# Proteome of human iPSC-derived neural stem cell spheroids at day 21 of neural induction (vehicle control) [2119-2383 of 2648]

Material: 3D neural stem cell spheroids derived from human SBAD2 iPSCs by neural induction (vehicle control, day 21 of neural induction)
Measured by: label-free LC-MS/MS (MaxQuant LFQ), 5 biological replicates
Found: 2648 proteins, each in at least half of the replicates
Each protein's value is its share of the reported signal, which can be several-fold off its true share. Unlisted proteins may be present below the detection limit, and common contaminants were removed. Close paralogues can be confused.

MRC2 (C-type mannose receptor 2): 27 ppm, found in 3 of 5; SSR1 (Translocon-associated protein subunit alpha): 27 ppm; ARRB2 (Beta-arrestin-2): 27 ppm; MCRIP1 (Mapk-regulated corepressor-interacting protein 1): 27 ppm, found in 4 of 5; C12orf57 (Protein C10): 27 ppm; EMG1 (Ribosomal RNA small subunit methyltransferase NEP1): 27 ppm, found in 4 of 5; EXOSC9 (Exosome complex component RRP45): 27 ppm; LPCAT1 (Lysophosphatidylcholine acyltransferase 1): 27 ppm, found in 4 of 5; TCAF1 (TRPM8 channel-associated factor 1): 27 ppm; C1orf198 (Uncharacterized protein C1orf198): 27 ppm; DOCK7 (Dedicator of cytokinesis protein 7): 27 ppm; NDUFA4 (Cytochrome c oxidase subunit NDUFA4): 27 ppm, found in 4 of 5; MYDGF (Myeloid-derived growth factor): 27 ppm; TBC1D13 (TBC1 domain family member 13): 27 ppm; NCDN (Neurochondrin): 27 ppm, found in 4 of 5; MRPL1 (Large ribosomal subunit protein uL1m): 27 ppm, found in 4 of 5; PREPL (Prolyl endopeptidase-like): 27 ppm; CHMP1B (Charged multivesicular body protein 1b): 27 ppm, found in 3 of 5; FLII (Protein flightless-1 homolog): 26 ppm; AHCYL1 (S-adenosylhomocysteine hydrolase-like protein 1): 26 ppm; RABL2B/RABL2A (Rab-like protein 2B): 26 ppm, found in 4 of 5; NDUFS2 (NADH dehydrogenase [ubiquinone] iron-sulfur protein 2, mitochondrial): 26 ppm, found in 4 of 5; RELA (Transcription factor p65): 26 ppm, found in 4 of 5.
RPS6KA3 (Ribosomal protein S6 kinase alpha-3): 26 ppm; AASDHPPT (L-aminoadipate-semialdehyde dehydrogenase-phosphopantetheinyl transferase): 26 ppm; ELP2 (Elongator complex protein 2): 26 ppm; ANXA11 (Annexin A11): 26 ppm, found in 4 of 5; CKMT1A (Creatine kinase U-type, mitochondrial): 26 ppm; SUN2 (SUN domain-containing protein 2): 26 ppm, found in 4 of 5; ASH2L (Set1/Ash2 histone methyltransferase complex subunit ASH2): 26 ppm, found in 4 of 5; NDUFA9 (NADH dehydrogenase [ubiquinone] 1 alpha subcomplex subunit 9, mitochondrial): 26 ppm; HIKESHI (Protein Hikeshi): 26 ppm; EBNA1BP2 (Probable rRNA-processing protein EBP2): 26 ppm, found in 4 of 5; DUSP3 (Dual specificity protein phosphatase 3): 26 ppm; JAM2 (Junctional adhesion molecule B): 26 ppm, found in 4 of 5; UBE2R2 (Ubiquitin-conjugating enzyme E2 R2): 26 ppm, found in 3 of 5; CIAO2B (Cytosolic iron-sulfur assembly component 2B): 26 ppm; GNAQ (Guanine nucleotide-binding protein G(q) subunit alpha): 26 ppm; ABRACL (Costars family protein ABRACL): 26 ppm; UBL5 (Ubiquitin-like protein 5): 26 ppm, found in 3 of 5; PON2 (Serum paraoxonase/arylesterase 2): 26 ppm; ERAP1 (Endoplasmic reticulum aminopeptidase 1): 25 ppm; NDUFB4 (NADH dehydrogenase [ubiquinone] 1 beta subcomplex subunit 4): 25 ppm, found in 4 of 5; NUDT16L1 (Tudor-interacting repair regulator protein): 25 ppm; PIP4K2A (Phosphatidylinositol 5-phosphate 4-kinase type-2 alpha): 25 ppm, found in 4 of 5; ZPR1 (Zinc finger protein ZPR1): 25 ppm, found in 4 of 5.
MMUT (Methylmalonyl-CoA mutase, mitochondrial): 25 ppm; EMC1 (ER membrane protein complex subunit 1): 25 ppm; COX6B1 (Cytochrome c oxidase subunit 6B1): 25 ppm, found in 3 of 5; NDUFA6 (NADH dehydrogenase [ubiquinone] 1 alpha subcomplex subunit 6): 25 ppm, found in 4 of 5; PIH1D1 (PIH1 domain-containing protein 1): 25 ppm, found in 4 of 5; KHDRBS3 (KH domain-containing, RNA-binding, signal transduction-associated protein 3): 25 ppm, found in 3 of 5; GAS1 (Growth arrest-specific protein 1): 25 ppm, found in 3 of 5; ADO (2-aminoethanethiol dioxygenase): 25 ppm, found in 4 of 5; BABAM2 (BRISC and BRCA1-A complex member 2): 25 ppm; ANKMY2 (Ankyrin repeat and MYND domain-containing protein 2): 25 ppm, found in 4 of 5; SPC24 (Kinetochore protein Spc24): 25 ppm, found in 4 of 5; BYSL (Bystin): 25 ppm, found in 3 of 5; CLASP2 (CLIP-associating protein 2): 25 ppm; PAXX (Protein PAXX): 25 ppm, found in 4 of 5; APPL2 (DCC-interacting protein 13-beta): 25 ppm; ACTR1B (Beta-centractin): 25 ppm; ACYP1 (Acylphosphatase-1): 25 ppm; PEX14 (Peroxisomal membrane protein PEX14): 25 ppm, found in 4 of 5; GET4 (Golgi to ER traffic protein 4 homolog): 25 ppm; THOC1 (THO complex subunit 1): 25 ppm; FAHD1 (Oxaloacetate tautomerase FAHD1, mitochondrial): 25 ppm; ZC3H11A (Zinc finger CCCH domain-containing protein 11A): 25 ppm; SEC16A (Protein transport protein Sec16A): 25 ppm, found in 3 of 5.
AAMP (Angio-associated migratory cell protein): 25 ppm, found in 4 of 5; RHOT1 (Mitochondrial Rho GTPase 1): 25 ppm; HSPA13 (Heat shock 70 kDa protein 13): 25 ppm; HELLS (Lymphoid-specific helicase): 24 ppm, found in 3 of 5; PLOD1 (Procollagen-lysine,2-oxoglutarate 5-dioxygenase 1): 24 ppm; PHAX (Phosphorylated adapter RNA export protein): 24 ppm; MAP7D1 (MAP7 domain-containing protein 1): 24 ppm; LACTB2 (Endoribonuclease LACTB2): 24 ppm; FXR2 (RNA-binding protein FXR2): 24 ppm, found in 4 of 5; ZSCAN18 (Zinc finger and SCAN domain-containing protein 18): 24 ppm; NPTN (Neuroplastin): 24 ppm, found in 3 of 5; NDUFS6 (NADH dehydrogenase [ubiquinone] iron-sulfur protein 6, mitochondrial): 24 ppm, found in 3 of 5; TM9SF2 (Transmembrane 9 superfamily member 2): 24 ppm; QTRT2 (Queuine tRNA-ribosyltransferase accessory subunit 2): 24 ppm, found in 4 of 5; NUBP2 (Cytosolic Fe-S cluster assembly factor NUBP2): 24 ppm; DIDO1 (Death-inducer obliterator 1): 24 ppm, found in 4 of 5; AP3S1 (AP-3 complex subunit sigma-1): 24 ppm; LZIC (Protein LZIC): 24 ppm; CBL (E3 ubiquitin-protein ligase CBL): 24 ppm; UFD1 (Ubiquitin recognition factor in ER-associated degradation protein 1): 24 ppm; POLE3 (DNA polymerase epsilon subunit 3): 24 ppm, found in 4 of 5; GRPEL1 (GrpE protein homolog 1, mitochondrial): 24 ppm, found in 3 of 5; PXN (Paxillin): 24 ppm, found in 4 of 5.
ITGA2 (Integrin alpha-2): 24 ppm; SBDS (Ribosome maturation protein SBDS): 24 ppm, found in 4 of 5; POLB (DNA polymerase beta): 24 ppm, found in 4 of 5; BAG5 (BAG family molecular chaperone regulator 5): 24 ppm; SMAD4 (Mothers against decapentaplegic homolog 4): 24 ppm; KIF1B (Kinesin-like protein KIF1B): 24 ppm, found in 4 of 5; PPP2R5E (Serine/threonine-protein phosphatase 2A 56 kDa regulatory subunit epsilon isoform): 24 ppm; ARID3B (AT-rich interactive domain-containing protein 3B): 24 ppm, found in 4 of 5; TBL3 (Transducin beta-like protein 3): 24 ppm, found in 4 of 5; CHMP7 (Charged multivesicular body protein 7): 24 ppm, found in 3 of 5; GTF3C3 (General transcription factor 3C polypeptide 3): 24 ppm; NSD2 (Histone-lysine N-methyltransferase NSD2): 24 ppm; ITGAV (Integrin alpha-V): 24 ppm, found in 4 of 5; DIS3 (Exosome complex exonuclease RRP44): 24 ppm; CD81 (CD81 antigen): 24 ppm; TATDN1 (Deoxyribonuclease TATDN1): 24 ppm; MAPK14 (Mitogen-activated protein kinase 14): 24 ppm; STK24 (Serine/threonine-protein kinase 24): 24 ppm; SH3GLB1 (Endophilin-B1): 24 ppm; PYGL (Glycogen phosphorylase, liver form): 24 ppm, found in 4 of 5; SH3GLB2 (Endophilin-B2): 23 ppm; TOM1 (Target of Myb1 membrane trafficking protein): 23 ppm; ISOC1 (Isochorismatase domain-containing protein 1): 23 ppm.
ELAVL2 (ELAV-like protein 2): 23 ppm; FNTA (Protein farnesyltransferase/geranylgeranyltransferase type-1 subunit alpha): 23 ppm; PODXL (Podocalyxin): 23 ppm, found in 4 of 5; CIAO1 (Probable cytosolic iron-sulfur protein assembly protein CIAO1): 23 ppm, found in 4 of 5; ROCK1 (Rho-associated protein kinase 1): 23 ppm, found in 3 of 5; ARSB (Arylsulfatase B): 23 ppm; DDX47 (Probable ATP-dependent RNA helicase DDX47): 23 ppm; CFAP20 (Cilia- and flagella-associated protein 20): 23 ppm; IPO8 (Importin-8): 23 ppm; NDC80 (Kinetochore protein NDC80 homolog): 23 ppm, found in 4 of 5; PHACTR4 (Phosphatase and actin regulator 4): 23 ppm, found in 4 of 5; CTPS2 (CTP synthase 2): 23 ppm; PTPN23 (Tyrosine-protein phosphatase non-receptor type 23): 23 ppm; NFYC (Nuclear transcription factor Y subunit gamma): 23 ppm; PELO (Protein pelota homolog): 23 ppm, found in 4 of 5; RHOT2 (Mitochondrial Rho GTPase 2): 23 ppm; NDUFS5 (NADH dehydrogenase [ubiquinone] iron-sulfur protein 5): 23 ppm; ZNF765/ZNF525/ZNF468/… (Zinc finger protein 765): 23 ppm; CNPY3 (Protein canopy homolog 3): 23 ppm, found in 4 of 5; TWF1 (Twinfilin-1): 23 ppm; MEX3A (RNA-binding protein MEX3A): 23 ppm; CCNB1 (G2/mitotic-specific cyclin-B1): 23 ppm, found in 4 of 5; CREB1 (Cyclic AMP-responsive element-binding protein 1): 23 ppm, found in 4 of 5.
VPS37B (Vacuolar protein sorting-associated protein 37B): 23 ppm; CDC42EP4 (Cdc42 effector protein 4): 23 ppm, found in 4 of 5; PFDN4 (Prefoldin subunit 4): 23 ppm; DCTN6 (Dynactin subunit 6): 23 ppm, found in 4 of 5; AKAP8L (A-kinase anchor protein 8-like): 23 ppm; SSR4 (Translocon-associated protein subunit delta): 23 ppm, found in 4 of 5; NDUFS8 (NADH dehydrogenase [ubiquinone] iron-sulfur protein 8, mitochondrial): 23 ppm, found in 4 of 5; MPG (DNA-3-methyladenine glycosylase): 22 ppm; DNAJC5 (DnaJ homolog subfamily C member 5): 22 ppm, found in 3 of 5; RNF40 (E3 ubiquitin-protein ligase BRE1B): 22 ppm, found in 3 of 5; SEC11A (Signal peptidase complex catalytic subunit SEC11A): 22 ppm; AMPH (Amphiphysin): 22 ppm, found in 4 of 5; RPAP3 (RNA polymerase II-associated protein 3): 22 ppm; LAMTOR2 (Ragulator complex protein LAMTOR2): 22 ppm; THOC3 (THO complex subunit 3): 22 ppm, found in 4 of 5; COMMD9 (COMM domain-containing protein 9): 22 ppm, found in 4 of 5; FN3K (Fructosamine-3-kinase): 22 ppm, found in 3 of 5; WIZ (Protein Wiz): 22 ppm; MRPL37 (Large ribosomal subunit protein mL37): 22 ppm, found in 4 of 5; BUD31 (Protein BUD31 homolog): 22 ppm; TIMM8A (Mitochondrial import inner membrane translocase subunit Tim8 A): 22 ppm; RBBP9 (Serine hydrolase RBBP9): 22 ppm, found in 4 of 5; EXOSC3 (Exosome complex component RRP40): 22 ppm.
MACROD1 (ADP-ribose glycohydrolase MACROD1): 22 ppm, found in 4 of 5; PCBP4 (Poly(rC)-binding protein 4): 21 ppm, found in 4 of 5; LRRC57 (Leucine-rich repeat-containing protein 57): 21 ppm, found in 4 of 5; GNG12 (Guanine nucleotide-binding protein G(I)/G(S)/G(O) subunit gamma-12): 21 ppm, found in 4 of 5; NAGK (N-acetyl-D-glucosamine kinase): 21 ppm, found in 4 of 5; MYLK (Myosin light chain kinase, smooth muscle): 21 ppm, found in 4 of 5; PUDP (Pseudouridine-5'-phosphatase): 21 ppm; GBF1 (Golgi-specific brefeldin A-resistance guanine nucleotide exchange factor 1): 21 ppm, found in 4 of 5; KNTC1 (Kinetochore-associated protein 1): 21 ppm, found in 3 of 5; MVK (Mevalonate kinase): 21 ppm; SDK2 (Protein sidekick-2): 21 ppm, found in 4 of 5; MRPS27 (Small ribosomal subunit protein mS27): 21 ppm, found in 4 of 5; CDK5 (Cyclin-dependent kinase 5): 21 ppm; MTR (Methionine synthase): 21 ppm; CLPX (ATP-dependent clpX-like chaperone, mitochondrial): 21 ppm, found in 4 of 5; USP24 (Ubiquitin carboxyl-terminal hydrolase 24): 21 ppm; CBR1 (Carbonyl reductase [NADPH] 1): 21 ppm, found in 4 of 5; FTH1 (Ferritin heavy chain): 21 ppm, found in 4 of 5; UBE2E3 (Ubiquitin-conjugating enzyme E2 E3): 21 ppm, found in 3 of 5; EXOSC5 (Exosome complex component RRP46): 21 ppm; TRAPPC3 (Trafficking protein particle complex subunit 3): 21 ppm; SNAPIN (SNARE-associated protein Snapin): 21 ppm; GAPVD1 (GTPase-activating protein and VPS9 domain-containing protein 1): 21 ppm, found in 3 of 5.
PPWD1 (Peptidylprolyl isomerase domain and WD repeat-containing protein 1): 21 ppm; LARS2 (Leucine--tRNA ligase, mitochondrial): 21 ppm, found in 4 of 5; LSM12 (Protein LSM12): 21 ppm, found in 4 of 5; HDAC6 (Protein deacetylase HDAC6): 21 ppm, found in 4 of 5; TSR1 (Pre-rRNA-processing protein TSR1 homolog): 21 ppm, found in 4 of 5; AIDA (Axin interactor, dorsalization-associated protein): 21 ppm; THUMPD3 (tRNA (guanine(6)-N(2))-methyltransferase THUMP3): 21 ppm; CHMP5 (Charged multivesicular body protein 5): 21 ppm, found in 4 of 5; SCYL2 (SCY1-like protein 2): 21 ppm, found in 4 of 5; QTRT1 (Queuine tRNA-ribosyltransferase catalytic subunit 1): 21 ppm, found in 3 of 5; WIPI2 (WD repeat domain phosphoinositide-interacting protein 2): 21 ppm; HDDC2 (5'-deoxynucleotidase HDDC2): 21 ppm, found in 4 of 5; DDRGK1 (DDRGK domain-containing protein 1): 21 ppm, found in 3 of 5; CSNK1E (Casein kinase I isoform epsilon): 21 ppm, found in 4 of 5; PSMG2 (Proteasome assembly chaperone 2): 20 ppm; DHX30 (ATP-dependent RNA helicase DHX30): 20 ppm, found in 4 of 5; ZNF521 (Zinc finger protein 521): 20 ppm; CIP2A (Protein CIP2A): 20 ppm; PPP4R1 (Serine/threonine-protein phosphatase 4 regulatory subunit 1): 20 ppm; CTTNBP2NL (CTTNBP2 N-terminal-like protein): 20 ppm, found in 4 of 5; MRPL49 (Large ribosomal subunit protein mL49): 20 ppm; NDUFA3 (NADH dehydrogenase [ubiquinone] 1 alpha subcomplex subunit 3): 20 ppm, found in 4 of 5; PDCD10 (Programmed cell death protein 10): 20 ppm, found in 3 of 5.
ZC3HC1 (Zinc finger C3HC-type protein 1): 20 ppm, found in 4 of 5; NTMT1 (N-terminal Xaa-Pro-Lys N-methyltransferase 1): 20 ppm; ATP6V1C1 (V-type proton ATPase subunit C 1): 20 ppm; SCAF1 (Splicing factor, arginine/serine-rich 19): 20 ppm, found in 4 of 5; TNPO2 (Transportin-2): 20 ppm; KIF2C (Kinesin-like protein KIF2C): 20 ppm, found in 3 of 5; ACAA1 (3-ketoacyl-CoA thiolase, peroxisomal): 20 ppm; DNMT3A (DNA (cytosine-5)-methyltransferase 3A): 20 ppm; SNAP23 (Synaptosomal-associated protein 23): 20 ppm, found in 4 of 5; EIF2B2 (Translation initiation factor eIF2B subunit beta): 20 ppm; ATP6V0D1 (V-type proton ATPase subunit d 1): 20 ppm; MAVS (Mitochondrial antiviral-signaling protein): 20 ppm; PAPOLA (Poly(A) polymerase alpha): 20 ppm; RRBP1 (Ribosome-binding protein 1): 20 ppm; NLGN4X/NLGN4Y (Neuroligin-4, X-linked): 20 ppm; SMAD3 (Mothers against decapentaplegic homolog 3): 20 ppm; PPIF (Peptidyl-prolyl cis-trans isomerase F, mitochondrial): 20 ppm, found in 4 of 5; LAMTOR1 (Ragulator complex protein LAMTOR1): 20 ppm, found in 4 of 5; RRM2 (Ribonucleoside-diphosphate reductase subunit M2): 20 ppm, found in 4 of 5; SDC1 (Syndecan-1): 20 ppm, found in 4 of 5; MTA3 (Metastasis-associated protein MTA3): 20 ppm, found in 4 of 5; IDE (Insulin-degrading enzyme): 20 ppm, found in 4 of 5; DPCD (Protein DPCD): 20 ppm, found in 4 of 5.
ANK2 (Ankyrin-2): 20 ppm, found in 3 of 5; GNA13 (Guanine nucleotide-binding protein subunit alpha-13): 19 ppm, found in 4 of 5; IGBP1 (Immunoglobulin-binding protein 1): 19 ppm, found in 3 of 5; GABPA (GA-binding protein alpha chain): 19 ppm, found in 4 of 5; NCBP3 (Nuclear cap-binding protein subunit 3): 19 ppm, found in 4 of 5; MRPL19 (Large ribosomal subunit protein bL19m): 19 ppm; PAK1 (Serine/threonine-protein kinase PAK 1): 19 ppm, found in 3 of 5; DNAJC2 (DnaJ homolog subfamily C member 2): 19 ppm, found in 4 of 5; BPNT1 (3'(2'),5'-bisphosphate nucleotidase 1): 19 ppm, found in 4 of 5; MTHFD2 (Bifunctional methylenetetrahydrofolate dehydrogenase/cyclohydrolase, mitochondrial): 19 ppm, found in 4 of 5; SPC25 (Kinetochore protein Spc25): 19 ppm; ETHE1 (Persulfide dioxygenase ETHE1, mitochondrial): 19 ppm, found in 4 of 5; BPTF (Nucleosome-remodeling factor subunit BPTF): 19 ppm, found in 4 of 5; MUSTN1 (Musculoskeletal embryonic nuclear protein 1): 19 ppm, found in 3 of 5; PAWR (PRKC apoptosis WT1 regulator protein): 19 ppm; PBX2 (Pre-B-cell leukemia transcription factor 2): 19 ppm, found in 4 of 5; CPOX (Oxygen-dependent coproporphyrinogen-III oxidase, mitochondrial): 19 ppm; LARP7 (La-related protein 7): 19 ppm, found in 4 of 5; THOC5 (THO complex subunit 5): 19 ppm; CTNNA2 (Catenin alpha-2): 19 ppm, found in 4 of 5; LSM1 (U6 snRNA-associated Sm-like protein LSm1): 19 ppm; WFS1 (Wolframin): 19 ppm, found in 4 of 5; DIP2B (Disco-interacting protein 2 homolog B): 19 ppm.
EML1 (Echinoderm microtubule-associated protein-like 1): 19 ppm; RRP9 (U3 small nucleolar RNA-interacting protein 2): 19 ppm, found in 4 of 5; CTNND2 (Catenin delta-2): 19 ppm, found in 4 of 5; THOC2 (THO complex subunit 2): 19 ppm, found in 4 of 5; TBL2 (Transducin beta-like protein 2): 18 ppm; DHRS4 (Dehydrogenase/reductase SDR family member 4): 18 ppm, found in 4 of 5; SCAMP3 (Secretory carrier-associated membrane protein 3): 18 ppm; CENPH (Centromere protein H): 18 ppm, found in 4 of 5; STAG2 (Cohesin subunit SA-2): 18 ppm, found in 3 of 5; WDR36 (WD repeat-containing protein 36): 18 ppm; USP11 (Ubiquitin carboxyl-terminal hydrolase 11): 18 ppm, found in 4 of 5; MRPS34 (Small ribosomal subunit protein mS34): 18 ppm, found in 3 of 5.